Title: scrm-4 Phospholipid scramblase in Caenorhabditis elegans

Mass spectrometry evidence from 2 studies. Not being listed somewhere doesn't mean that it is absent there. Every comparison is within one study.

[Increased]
  whole L1 larvae of Caenorhabditis elegans (wild type N2) | UV-B (60 mJ/cm2, 6 h) vs mock treatment | 2-fold (n=5)
  whole L1 larvae of Caenorhabditis elegans lin-52(n771) mutants | UV-B (60 mJ/cm2, 6 h) vs mock treatment | 2.6-fold (n=5)
  whole adult Caenorhabditis elegans worms fed E. coli HT115 | adult day 12 vs adult day 2, both control RNAi | 3.3-fold (n=5)

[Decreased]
  whole L1 larvae of Caenorhabditis elegans | lin-52(n771) mutant vs wild type, both mock-treated | 1.6-fold (n=5)